# Tryptophan 2-monooxygenase, putative (PP_0383), Pseudomonas putida

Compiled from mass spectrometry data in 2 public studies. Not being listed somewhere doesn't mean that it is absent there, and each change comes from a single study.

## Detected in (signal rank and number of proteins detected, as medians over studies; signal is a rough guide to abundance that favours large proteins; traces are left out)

cultured cells; #1300 of 1900 (1 study)

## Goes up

Pseudomonas putida KT2440 wild-type cells carrying plasmid pTE518; 1 g/L isoprenol vs glucose: 4.3× (n=2)
Pseudomonas putida KT2440 wild-type cells carrying plasmid pTE518; 2 g/L isoprenol vs glucose: 4.8× (n=2)
Pseudomonas putida KT2440 engineered strain 2595; 24 h vs 8 h in deepwell plates: 3.4× (n=3)
Pseudomonas putida KT2440 engineered strain 2595; 48 h vs 8 h in deepwell plates: 4.2× (n=3); this study has 2 more such comparisons